**Rattus norvegicus Coq5 (2-methoxy-6-polyprenyl-1,4-benzoquinol methylase, mitochondrial) [Q4G064]**

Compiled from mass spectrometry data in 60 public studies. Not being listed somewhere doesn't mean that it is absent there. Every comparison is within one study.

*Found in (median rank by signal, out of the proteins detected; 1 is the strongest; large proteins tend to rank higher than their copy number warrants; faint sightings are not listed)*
• left ventricle; rank 410 of 5400 (1 study)
• right ventricle; rank 540 of 3200 (2 studies, 490 to 600)
• heart left ventricle; rank 580 of 3300 (4 studies, 440 to 860)
• heart; rank 650 of 3100 (12 studies, middle half 520 to 830)
• right atrium; rank 930 of 5700 (1 study)
• left atrium; rank 970 of 5600 (1 study)
• heart ventricle; rank 710 of 2100 (1 study)
• atrial cardiomyocytes; rank 1100 of 4400 (1 study)
• kidney tubules; rank 1500 of 5900 (1 study)
• primary hepatocytes; rank 900 of 2200 (1 study)
• liver; rank 1300 of 3400 (11 studies, middle half 1200 to 1500)
• spinal cord; rank 1800 of 5500 (4 studies, 510 to 1900)
• glomerulus; rank 1900 of 6200 (1 study)
• muscle; rank 970 of 1400 (1 study)
• cardiomyocytes; rank 2100 of 5500 (1 study)
• brain; rank 1700 of 3500 (5 studies, 1300 to 3300)
• cerebral cortex; rank 2000 of 3900 (1 study)
• prostate; rank 2000 of 3900 (1 study)
• INS-1 832/13 cells; rank 1800 of 3200 (1 study)
• INS-1E cells; rank 3300 of 10000 (1 study)
• lateral septum; rank 2000 of 3800 (1 study)
• kidney; rank 2600 of 6200 (4 studies, 1500 to 3200)
• skeletal muscle; rank 1700 of 2600 (2 studies, 1100 to 2300)
• cerebellar white matter; rank 2500 of 4900 (1 study)
• cerebellum molecular layer; rank 2600 of 5100 (1 study)
• INS-1 cells; rank 2700 of 5000 (1 study)
• hippocampus; rank 2800 of 5200 (6 studies, 2400 to 3300)
• cultured neuronal cells; rank 3300 of 6300 (1 study)
• neurointermediate lobe of pituitary; rank 3500 of 7400 (2 studies, 3100 to 4000)
• NR8383 cells; rank 3200 of 6000 (1 study)
• primitive heart tube; rank 3600 of 7100 (1 study)
• frontal cortex; rank 3300 of 5800 (2 studies, 2600 to 3900)
• medial amygdala; rank 3000 of 4500 (1 study)
• heart primordium; rank 4100 of 7200 (1 study)

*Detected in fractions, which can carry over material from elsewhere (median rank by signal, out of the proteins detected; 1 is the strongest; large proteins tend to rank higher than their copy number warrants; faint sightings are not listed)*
• INS-1E cells, membranes; rank 1400 of 9300 (1 study)

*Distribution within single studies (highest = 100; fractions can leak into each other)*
• left ventricle 100, right ventricle 81, right atrium 28, left atrium 27
• heart 100, skeletal muscle 66, liver 34, brain 28, down to kidney 18
• fractions of INS-1E cells: membranes 100, whole 31, nucleus 15

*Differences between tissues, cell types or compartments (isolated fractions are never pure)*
• membrane fraction vs total lysate, in Rattus norvegicus INS-1E cells: 2.5x higher (n=3)
• nucleus vs total lysate, in Rattus norvegicus INS-1E cells: 2.1x lower (n=3)
• left atrium vs left ventricle, in heart tissue of rats: 3.7x lower (n=3)
• right atrium vs right ventricle, in heart tissue of rats: 2.8x lower (n=3)